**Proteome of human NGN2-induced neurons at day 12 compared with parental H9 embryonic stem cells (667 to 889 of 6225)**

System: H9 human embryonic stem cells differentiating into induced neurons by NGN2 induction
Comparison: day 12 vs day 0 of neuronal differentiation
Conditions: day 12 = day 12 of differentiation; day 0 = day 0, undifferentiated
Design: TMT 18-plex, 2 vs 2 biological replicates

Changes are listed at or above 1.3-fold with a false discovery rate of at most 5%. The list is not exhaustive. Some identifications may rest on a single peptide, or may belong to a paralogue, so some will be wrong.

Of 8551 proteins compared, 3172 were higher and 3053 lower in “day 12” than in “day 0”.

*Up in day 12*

| gene name | accession | protein name | fold | q |
| --- | --- | --- | --- | --- |
| HECTD4 | A0A804HJX8 | Isoform of Q9Y4D8, Probable E3 ubiquitin-protein ligase HECTD4 | 7.4x | 3e-08 |
| NIPSNAP3A | Q9UFN0 | Protein NipSnap homolog 3A | 7.4x | 3e-08 |
| EPM2A | O95278 | Laforin | 7.4x | 7e-07 |
| AKR1C3 | P42330 | Aldo-keto reductase family 1 member C3 | 7.4x | 2e-07 |
| TANC2 | Q9HCD6 | Protein TANC2 | 7.4x | 4e-08 |
| TMEFF1 | Q8IYR6 | Tomoregulin-1 | 7.3x | 9e-07 |
| ABCA3 | Q99758 | Phospholipid-transporting ATPase ABCA3 | 7.3x | 3e-08 |
| GKAP1 | Q5VSY0 | G kinase-anchoring protein 1 | 7.3x | 2e-08 |
| CBARP | Q8N350 | Voltage-dependent calcium channel beta subunit-associated regulatory protein | 7.3x | 6e-08 |
| GAA | P10253 | Lysosomal alpha-glucosidase | 7.3x | 7e-08 |
| ZFTA | C9JLR9 | Zinc finger translocation-associated protein | 7.3x | 8e-08 |
| CRAT | P43155 | Carnitine O-acetyltransferase | 7.3x | 2e-07 |
| ARHGEF17 | Q96PE2 | Rho guanine nucleotide exchange factor 17 | 7.2x | 2e-08 |
| FKBP9 | O95302 | Peptidyl-prolyl cis-trans isomerase FKBP9 | 7.2x | 2e-08 |
| IDS | P22304 | Iduronate 2-sulfatase | 7.2x | 2e-06 |
| GPC2 | Q8N158 | Glypican-2 | 7.2x | 2e-07 |
| SNX18 | Q96RF0 | Sorting nexin-18 | 7.2x | 2e-08 |
| TCEAL1 | Q15170 | Transcription elongation factor A protein-like 1 | 7.2x | 2e-06 |
| STS | P08842 | Steryl-sulfatase | 7.1x | 1e-07 |
| LRRC57 | Q8N9N7 | Leucine-rich repeat-containing protein 57 | 7.1x | 2e-08 |
| ULBP3 | Q9BZM4 | UL16-binding protein 3 | 7.1x | 2e-06 |
| MTUS2 | Q5JR59 | Microtubule-associated tumor suppressor candidate 2 | 7.1x | 6e-07 |
| CRPPA | A4D126 | D-ribitol-5-phosphate cytidylyltransferase | 7.1x | 6e-08 |
| LIX1L | Q8IVB5 | LIX1-like protein | 7.1x | 9e-08 |
| DOCK6 | Q96HP0 | Dedicator of cytokinesis protein 6 | 7.1x | 2e-08 |
| PHF20L1 | A8MW92 | PHD finger protein 20-like protein 1 | 7x | 2e-06 |
| LRCH1 | Q9Y2L9 | Leucine-rich repeat and calponin homology domain-containing protein 1 | 7x | 2e-07 |
| CELSR3 | Q9NYQ7 | Cadherin EGF LAG seven-pass G-type receptor 3 | 7x | 1e-07 |
| TUBB4A | P04350 | Tubulin beta-4A chain | 7x | 4e-07 |
| DIP2C | Q9Y2E4 | Disco-interacting protein 2 homolog C | 7x | 3e-08 |
| MVB12B | Q9H7P6 | Multivesicular body subunit 12B | 7x | 2e-07 |
| SLC44A2 | Q8IWA5 | Choline transporter-like protein 2 | 7x | 2e-07 |
| AP3B2 | Q13367 | AP-3 complex subunit beta-2 | 7x | 9e-08 |
| CBX8 | Q9HC52 | Chromobox protein homolog 8 | 6.9x | 4e-08 |
| MELTF | P08582 | Melanotransferrin | 6.9x | 3e-07 |
| TMEM35A | Q53FP2 | Novel acetylcholine receptor chaperone | 6.9x | 1e-05 |
| HAGH | Q16775 | Hydroxyacylglutathione hydrolase, mitochondrial | 6.9x | 3e-08 |
| CRYL1 | Q9Y2S2 | Lambda-crystallin homolog | 6.9x | 1e-06 |
| SIRT2 | Q8IXJ6 | NAD-dependent protein deacetylase sirtuin-2 | 6.8x | 6e-08 |
| FAM110A | Q9BQ89 | Protein FAM110A | 6.8x | 7e-07 |
| ELAPOR2 | A8MWY0 | Endosome/lysosome-associated apoptosis and autophagy regulator family member 2 | 6.8x | 1e-07 |
| FBXO4 | Q9UKT5 | F-box only protein 4 | 6.8x | 2e-07 |
| SPTBN4 | Q9H254 | Spectrin beta chain, non-erythrocytic 4 | 6.8x | 4e-08 |
| RIMS1 | Q86UR5 | Regulating synaptic membrane exocytosis protein 1 | 6.7x | 2e-06 |
| ARSB | P15848 | Arylsulfatase B | 6.7x | 3e-08 |
| FBXL17 | Q9UF56 | F-box/LRR-repeat protein 17 | 6.7x | 8e-08 |
| TRAK1 | Q9UPV9 | Trafficking kinesin-binding protein 1 | 6.7x | 7e-08 |
| ITGA9 | Q13797 | Integrin alpha-9 | 6.6x | 3e-07 |
| SNX30 | Q5VWJ9 | Sorting nexin-30 | 6.6x | 3e-08 |
| ZNF800 | Q2TB10 | Zinc finger protein 800 | 6.6x | 3e-07 |
| COTL1 | Q14019 | Coactosin-like protein | 6.6x | 5e-08 |
| STMN1 | P16949 | Stathmin | 6.6x | 8e-08 |
| SFXN3 | Q9BWM7 | Sideroflexin-3 | 6.6x | 2e-07 |
| GSTM2 | P28161 | Glutathione S-transferase Mu 2 | 6.6x | 6e-08 |
| FIGNL2 | A6NMB9 | Fidgetin-like protein 2 | 6.6x | 4e-07 |
| SYNE1 | Q8NF91 | Nesprin-1 | 6.5x | 3e-08 |
| GDAP1L1 | Q96MZ0 | Ganglioside-induced differentiation-associated protein 1-like 1 | 6.5x | 1e-07 |
| FAM89A | Q96GI7 | Protein FAM89A | 6.5x | 4e-07 |
| FAM171A1 | Q5VUB5 | Protein FAM171A1 | 6.5x | 4e-08 |
| RIPOR3 | Q96MK2 | RIPOR family member 3 | 6.5x | 3e-06 |
| ANKRD13D | Q6ZTN6 | Ankyrin repeat domain-containing protein 13D | 6.5x | 2e-05 |
| NNT | Q13423 | NAD(P) transhydrogenase, mitochondrial | 6.5x | 5e-08 |
| COL26A1 | Q96A83 | Collagen alpha-1(XXVI) chain | 6.5x | 3e-06 |
| DDAH2 | O95865 | Putative hydrolase DDAH2 | 6.5x | 7e-08 |
| BACE1 | P56817 | Beta-secretase 1 | 6.5x | 2e-06 |
| HID1 | Q8IV36 | Protein HID1 | 6.5x | 1e-07 |
| SIX2 | Q9NPC8 | Homeobox protein SIX2 | 6.4x | 3e-07 |
| CLMN | Q96JQ2 | Calmin | 6.4x | 5e-08 |
| PDE1C | Q14123 | Dual specificity calcium/calmodulin-dependent 3',5'-cyclic nucleotide phosphodiesterase 1C | 6.4x | 2e-06 |
| GPD1L | Q8N335 | Glycerol-3-phosphate dehydrogenase 1-like protein | 6.4x | 2e-07 |
| KCTD12 | Q96CX2 | BTB/POZ domain-containing protein KCTD12 | 6.4x | 4e-08 |
| GNS | P15586 | N-acetylglucosamine-6-sulfatase | 6.4x | 4e-08 |
| GPR50 | Q13585 | Melatonin-related receptor | 6.4x | 6e-07 |
| MAP1A | P78559 | Microtubule-associated protein 1A | 6.3x | 4e-08 |
| ANKS1B | Q7Z6G8 | Ankyrin repeat and sterile alpha motif domain-containing protein 1B | 6.3x | 4e-06 |
| KIF5C | O60282 | Kinesin heavy chain isoform 5C | 6.3x | 1e-07 |
| ENTPD5 | O75356 | Nucleoside diphosphate phosphatase ENTPD5 | 6.3x | 3e-07 |
| TAPT1 | Q6NXT6 | Transmembrane anterior posterior transformation protein 1 homolog | 6.3x | 3e-07 |
| MBOAT2 | Q6ZWT7 | Membrane-bound glycerophospholipid O-acyltransferase 2 | 6.3x | 2e-05 |
| ITGA7 | Q13683 | Integrin alpha-7 | 6.3x | 2e-07 |
| TRPM4 | Q8TD43 | Transient receptor potential cation channel subfamily M member 4 | 6.2x | 1e-07 |
| PSD | A5PKW4 | PH and SEC7 domain-containing protein 1 | 6.2x | 6e-07 |
| EPB41 | P11171 | Protein 4.1 | 6.2x | 9e-08 |
| ACTN4 | O43707 | Alpha-actinin-4 | 6.2x | 2e-08 |
| GALNT5 | Q7Z7M9 | Polypeptide N-acetylgalactosaminyltransferase 5 | 6.2x | 5e-07 |
| SMARCD3 | Q6STE5 | SWI/SNF-related matrix-associated actin-dependent regulator of chromatin subfamily D member 3 | 6.2x | 1e-06 |
| ATL1 | Q8WXF7 | Atlastin-1 | 6.2x | 3e-08 |
| NAPB | Q9H115 | Beta-soluble NSF attachment protein | 6.2x | 6e-08 |
| NPR1 | P16066 | Atrial natriuretic peptide receptor 1 | 6.2x | 2e-06 |
| STXBP5L | Q9Y2K9 | Syntaxin-binding protein 5-like | 6.2x | 1e-07 |
| FAM219A | Q8IW50 | Protein FAM219A | 6.1x | 9e-08 |
| STX2 | P32856 | Syntaxin-2 | 6.1x | 1e-06 |
| HGSNAT | Q68CP4 | Heparan-alpha-glucosaminide N-acetyltransferase | 6.1x | 3e-05 |
| ST3GAL3 | Q11203 | CMP-N-acetylneuraminate-beta-1,4-galactoside alpha-2,3-sialyltransferase | 6.1x | 5e-07 |
| ANKRD13B | Q86YJ7 | Ankyrin repeat domain-containing protein 13B | 6.1x | 2e-07 |
| CORO2A | Q92828 | Coronin-2A | 6.1x | 1e-07 |
| NEO1 | Q92859 | Neogenin | 6.1x | 2e-08 |
| RFLNA | Q6ZTI6 | Refilin-A | 6.1x | 3e-07 |
| KCTD7 | Q96MP8 | BTB/POZ domain-containing protein KCTD7 | 6.1x | 3e-07 |
| PRTG | Q2VWP7 | Protogenin | 6.1x | 2e-07 |
| RAB3A | P20336 | Ras-related protein Rab-3A | 6.1x | 2e-07 |
| STK39 | Q9UEW8 | STE20/SPS1-related proline-alanine-rich protein kinase | 6x | 8e-07 |
| PTGS1 | P23219 | Prostaglandin G/H synthase 1 | 6x | 2e-07 |
| SLC9A9 | Q8IVB4 | Sodium/hydrogen exchanger 9 | 6x | 2e-06 |
| NEFH | P12036 | Neurofilament heavy polypeptide | 6x | 5e-08 |
| STXBP1 | P61764 | Syntaxin-binding protein 1 | 6x | 3e-07 |
| PTMS | P20962 | Parathymosin | 6x | 3e-07 |
| MYO7A | Q13402 | Unconventional myosin-VIIa | 6x | 2e-07 |
| SETBP1 | Q9Y6X0 | SET-binding protein | 5.9x | 3e-07 |
| PDPK1 | O15530 | 3-phosphoinositide-dependent protein kinase 1 | 5.9x | 7e-08 |
| CALM3 | P0DP25 | Calmodulin-3 | 5.9x | 2e-07 |

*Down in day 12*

| gene | accession | protein name | fold | q |
| --- | --- | --- | --- | --- |
| VIL1 | P09327 | Villin-1 | 5.9x | 2e-06 |
| KLC3 | Q6P597 | Kinesin light chain 3 | 5.9x | 2e-07 |
| FAR1 | Q8WVX9 | Fatty acyl-CoA reductase 1 | 5.8x | 5e-08 |
| FOXA3 | P55318 | Hepatocyte nuclear factor 3-gamma | 5.8x | 2e-05 |
| NLGN4X | Q8N0W4 | Neuroligin-4, X-linked | 5.8x | 9e-08 |
| LYN | P07948 | Tyrosine-protein kinase Lyn | 5.8x | 2e-07 |
| AK7 | Q96M32 | Adenylate kinase 7 | 5.7x | 4e-06 |
| PLIN2 | Q99541 | Perilipin-2 | 5.7x | 4e-07 |
| OGDHL | Q9ULD0 | 2-oxoglutarate dehydrogenase-like, mitochondrial | 5.7x | 6e-08 |
| KIF14 | Q15058 | Kinesin-like protein KIF14 | 5.7x | 3e-08 |
| MKI67 | P46013 | Proliferation marker protein Ki-67 | 5.7x | 6e-08 |
| DEPDC1B | Q8WUY9 | DEP domain-containing protein 1B | 5.6x | 4e-08 |
| WDR62 | O43379 | WD repeat-containing protein 62 | 5.6x | 5e-08 |
| UGP2 | Q16851 | UTP--glucose-1-phosphate uridylyltransferase | 5.6x | 3e-08 |
| SERPINE2 | P07093 | Glia-derived nexin | 5.6x | 9e-08 |
| TRIM25 | Q14258 | E3 ubiquitin/ISG15 ligase TRIM25 | 5.6x | 1e-07 |
| PPIC | P45877 | Peptidyl-prolyl cis-trans isomerase C | 5.6x | 3e-07 |
| RPS19BP1 | Q86WX3 | Active regulator of SIRT1 | 5.6x | 3e-05 |
| TPBG | Q13641 | Trophoblast glycoprotein | 5.5x | 6e-07 |
| VCL | P18206 | Vinculin | 5.5x | 4e-08 |
| DMD | P11532 | Dystrophin | 5.5x | 5e-07 |
| KPNA2 | P52292 | Importin subunit alpha-1 | 5.5x | 3e-07 |
| SLC19A1 | P41440 | Reduced folate transporter | 5.5x | 1e-07 |
| LYAR | Q9NX58 | Cell growth-regulating nucleolar protein | 5.5x | 8e-08 |
| USP36 | Q9P275 | Ubiquitin carboxyl-terminal hydrolase 36 | 5.5x | 4e-07 |
| WDR43 | Q15061 | WD repeat-containing protein 43 | 5.5x | 3e-07 |
| SALL1 | Q9NSC2 | Sal-like protein 1 | 5.5x | 4e-07 |
| ARMCX2 | Q7L311 | Armadillo repeat-containing X-linked protein 2 | 5.5x | 4e-08 |
| ECT2 | Q9H8V3 | Protein ECT2 | 5.5x | 3e-07 |
| BUB1B | O60566 | Mitotic checkpoint serine/threonine-protein kinase BUB1 beta | 5.5x | 2e-07 |
| RECQL5 | O94762 | ATP-dependent DNA helicase Q5 | 5.5x | 1e-06 |
| MAPK6 | Q16659 | Mitogen-activated protein kinase 6 | 5.5x | 6e-08 |
| BUB1 | O43683 | Mitotic checkpoint serine/threonine-protein kinase BUB1 | 5.4x | 6e-08 |
| ABCF1 | Q8NE71 | ATP-binding cassette sub-family F member 1 | 5.4x | 1e-07 |
| ZNRD2 | O60232 | Protein ZNRD2 | 5.4x | 2e-06 |
| ZNF121 | P58317 | Zinc finger protein 121 | 5.3x | 1e-07 |
| DIAPH3 | Q9NSV4 | Protein diaphanous homolog 3 | 5.3x | 5e-08 |
| COA6 | Q5JTJ3 | Cytochrome c oxidase assembly factor 6 homolog | 5.3x | 8e-05 |
| CDC123 | O75794 | Translation initiation factor eIF2 assembly protein | 5.3x | 7e-08 |
| JARID2 | Q92833 | Protein Jumonji | 5.3x | 4e-08 |
| ENPP1 | P22413 | Ectonucleotide pyrophosphatase/phosphodiesterase family member 1 | 5.3x | 3e-08 |
| FBL | P22087 | rRNA 2'-O-methyltransferase fibrillarin | 5.3x | 9e-06 |
| INCENP | Q9NQS7 | Inner centromere protein | 5.3x | 3e-08 |
| NOLC1 | Q14978 | Nucleolar and coiled-body phosphoprotein 1 | 5.3x | 1e-07 |
| ATP1A2 | P50993 | Sodium/potassium-transporting ATPase subunit alpha-2 | 5.3x | 3e-06 |
| GPC4 | O75487 | Glypican-4 | 5.2x | 5e-08 |
| FASN | P49327 | Fatty acid synthase | 5.2x | 3e-08 |
| CDC7 | O00311 | Cell division cycle 7-related protein kinase | 5.2x | 6e-07 |
| MOCOS | Q96EN8 | Molybdenum cofactor sulfurase | 5.2x | 1e-07 |
| PDLIM1 | O00151 | PDZ and LIM domain protein 1 | 5.2x | 3e-07 |
| ZIC2 | O95409 | Zinc finger protein ZIC 2 | 5.2x | 2e-06 |
| TYRO3 | Q06418 | Tyrosine-protein kinase receptor TYRO3 | 5.2x | 8e-07 |
| MGAT1 | P26572 | Alpha-1,3-mannosyl-glycoprotein 2-beta-N-acetylglucosaminyltransferase | 5.2x | 7e-08 |
| ZNF483 | Q8TF39 | Zinc finger protein 483 | 5.2x | 2e-05 |
| PPM1H | Q9ULR3 | Protein phosphatase 1H | 5.2x | 8e-07 |
| ZBTB3 | Q9H5J0 | Zinc finger and BTB domain-containing protein 3 | 5.2x | 9e-06 |
| NLN | Q9BYT8 | Neurolysin, mitochondrial | 5.2x | 3e-08 |
| KIAA1217 | Q5T5P2 | Sickle tail protein homolog | 5.2x | 3e-08 |
| ANKRD10 | Q9NXR5 | Ankyrin repeat domain-containing protein 10 | 5.2x | 1e-07 |
| TAP1 | Q03518 | Antigen peptide transporter 1 | 5.1x | 2e-06 |
| CEBPZ | Q03701 | CCAAT/enhancer-binding protein zeta | 5.1x | 3e-07 |
| ARHGAP4 | P98171 | Rho GTPase-activating protein 4 | 5.1x | 1e-07 |
| UTP20 | O75691 | Small subunit processome component 20 homolog | 5.1x | 1e-07 |
| POLR1E | Q9GZS1 | DNA-directed RNA polymerase I subunit RPA49 | 5.1x | 9e-08 |
| CHDH | Q8NE62 | Choline dehydrogenase, mitochondrial | 5.1x | 7e-07 |
| B4GALT5 | O43286 | Beta-1,4-galactosyltransferase 5 | 5.1x | 6e-08 |
| MAN2A1 | Q16706 | Alpha-mannosidase 2 | 5.1x | 3e-08 |
| RPL32 | P62910 | Large ribosomal subunit protein eL32 | 5.1x | 5e-05 |
| KIF23 | Q02241 | Kinesin-like protein KIF23 | 5.1x | 3e-08 |
| CDC34 | P49427 | Ubiquitin-conjugating enzyme E2 R1 | 5.1x | 0.0003 |
| POLQ | O75417 | DNA polymerase theta | 5.1x | 6e-07 |
| SOCS1 | O15524 | Suppressor of cytokine signaling 1 | 5x | 4e-07 |
| MRM1 | Q6IN84 | rRNA methyltransferase 1, mitochondrial | 5x | 4e-07 |
| ANLN | Q9NQW6 | Anillin | 5x | 4e-08 |
| CTSC | P53634 | Dipeptidyl peptidase 1 | 5x | 3e-06 |
| NDUFAF7 | Q7L592 | Protein arginine methyltransferase NDUFAF7, mitochondrial | 5x | 4e-08 |
| SKA3 | Q8IX90 | Spindle and kinetochore-associated protein 3 | 5x | 6e-08 |
| CEP72 | Q9P209 | Centrosomal protein of 72 kDa | 5x | 3e-07 |
| SH2D4A | Q9H788 | SH2 domain-containing protein 4A | 5x | 3e-06 |
| HMGCS1 | Q01581 | Hydroxymethylglutaryl-CoA synthase, cytoplasmic | 5x | 2e-07 |
| RTKN | Q9BST9 | Rhotekin | 5x | 2e-07 |
| IFI30 | P13284 | Gamma-interferon-inducible lysosomal thiol reductase | 4.9x | 9e-07 |
| UTP15 | Q8TED0 | U3 small nucleolar RNA-associated protein 15 homolog | 4.9x | 5e-08 |
| TCOF1 | Q13428 | Treacle protein | 4.9x | 7e-08 |
| REST | Q13127 | RE1-silencing transcription factor | 4.9x | 6e-05 |
| GOLPH3L | Q9H4A5 | Golgi phosphoprotein 3-like | 4.9x | 9e-07 |
| AASS | Q9UDR5 | Alpha-aminoadipic semialdehyde synthase, mitochondrial | 4.9x | 4e-08 |
| PTPN6 | P29350 | Tyrosine-protein phosphatase non-receptor type 6 | 4.9x | 5e-07 |
| HLA-DMA | P28067 | HLA class II histocompatibility antigen, DM alpha chain | 4.9x | 2e-05 |
| RIGI | O95786 | Antiviral innate immune response receptor RIG-I | 4.9x | 3e-07 |
| DDX18 | Q9NVP1 | ATP-dependent RNA helicase DDX18 | 4.9x | 5e-08 |
| ESPN | B1AK53 | Espin | 4.9x | 1e-05 |
| YEATS4 | O95619 | YEATS domain-containing protein 4 | 4.9x | 0.0001 |
| PLCB3 | Q01970 | 1-phosphatidylinositol 4,5-bisphosphate phosphodiesterase beta-3 | 4.9x | 4e-08 |
| NAT10 | Q9H0A0 | RNA cytidine acetyltransferase | 4.8x | 4e-08 |
| PNPLA2 | Q96AD5 | Patatin-like phospholipase domain-containing protein 2 | 4.8x | 1e-06 |
| BORA | Q6PGQ7 | Protein aurora borealis | 4.8x | 4e-07 |
| SYPL1 | Q16563 | Synaptophysin-like protein 1 | 4.8x | 9e-07 |
| SLC5A3 | P53794 | Sodium/myo-inositol cotransporter | 4.8x | 1e-06 |
| AKNA | Q7Z591 | Microtubule organization protein AKNA | 4.8x | 2e-07 |
| VSNL1 | P62760 | Visinin-like protein 1 | 4.8x | 2e-07 |
| PRR11 | Q96HE9 | Proline-rich protein 11 | 4.8x | 1e-06 |
| MEGF10 | Q96KG7 | Multiple epidermal growth factor-like domains protein 10 | 4.8x | 7e-07 |
| P3H4 | Q92791 | Endoplasmic reticulum protein SC65 | 4.8x | 1e-07 |
| DLGAP5 | Q15398 | Disks large-associated protein 5 | 4.8x | 1e-07 |
| PLBD1 | Q6P4A8 | Phospholipase B-like 1 | 4.7x | 1e-06 |
| ARHGAP19 | Q14CB8 | Rho GTPase-activating protein 19 | 4.7x | 1e-07 |
| IGSF21 | Q96ID5 | Immunoglobulin superfamily member 21 | 4.7x | 3e-06 |
| TRIT1 | Q9H3H1 | tRNA dimethylallyltransferase | 4.7x | 2e-06 |
| DDX47 | Q9H0S4 | Probable ATP-dependent RNA helicase DDX47 | 4.7x | 6e-08 |
| HLA-A | P04439 | HLA class I histocompatibility antigen, A alpha chain | 4.7x | 4e-08 |
| GLI2 | P10070 | Zinc finger protein GLI2 | 4.7x | 5e-06 |